**LAMA4, Uncharacterized protein in Sus scrofa**

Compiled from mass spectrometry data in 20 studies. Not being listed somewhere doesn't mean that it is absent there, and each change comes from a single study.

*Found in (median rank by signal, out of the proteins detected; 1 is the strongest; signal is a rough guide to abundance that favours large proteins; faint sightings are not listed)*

* endometrium	rank 260 of 5100 (1 study)
* breast	rank 180 of 2200 (1 study)
* lung lower lobe	rank 250 of 3200 (1 study)
* lung upper lobe	rank 260 of 2900 (1 study)
* lung	rank 350 of 2800 (2 studies, 270 to 440)
* anterior pituitary cells	rank 560 of 6400 (1 study)
* left ventricle	rank 500 of 5000 (1 study)
* right ventricle	rank 540 of 5000 (1 study)
* lung	rank 530 of 4200 (2 studies, 220 to 840)
* left atrium	rank 610 of 5200 (1 study)
* heart left ventricle	rank 420 of 2400 (2 studies, 350 to 500)
* fermented sausage (Sus scrofa with Lactococcus lactis)	rank 410 of 1900 (1 study)
* right atrium	rank 680 of 5200 (1 study)
* longissimus dorsi muscle	rank 740 of 5100 (1 study)
* heart	rank 620 of 2400 (1 study)
* skeletal muscle	rank 970 of 3000 (1 study)
* pancreas	rank 2000 of 6500 (2 studies, 1100 to 3000)
* kidney	rank 1700 of 3300 (1 study)

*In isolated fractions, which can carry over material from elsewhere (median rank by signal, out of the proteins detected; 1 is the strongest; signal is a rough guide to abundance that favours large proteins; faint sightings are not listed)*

* breast, decellularized extracellular matrix	rank 130 of 1300 (1 study)
* heart, extracellular matrix	rank 99 of 530 (1 study)
* stomach, decellularized extracellular matrix	rank 170 of 660 (1 study)

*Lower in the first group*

* 6 months vs 0 months old, large-body Lijiang pigs, in longissimus dorsi muscle of large-body Lijiang pigs: 2.2x (n=3)
* 6 months vs 0 months old, small-body Lijiang pigs, in longissimus dorsi muscle of small-body Lijiang pigs: 2.3x (n=3)